# Gallus gallus NIT1, CN hydrolase domain-containing protein

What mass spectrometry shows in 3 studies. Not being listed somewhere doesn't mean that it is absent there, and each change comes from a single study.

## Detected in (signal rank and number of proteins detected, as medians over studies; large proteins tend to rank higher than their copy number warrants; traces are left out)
- liver; rank 1300 of 5300 (1 study)
- brain; rank 3700 of 6300 (1 study)

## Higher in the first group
- chondrogenic micromass cultures from chicken embryonic limb bud chondroprogenitor cells; day 15 vs day 1 of chondrogenic culture: 7.1x (n=3)
- chondrogenic micromass cultures from chicken embryonic limb bud chondroprogenitor cells; day 6 vs day 1 of chondrogenic culture: 8.4x (n=3)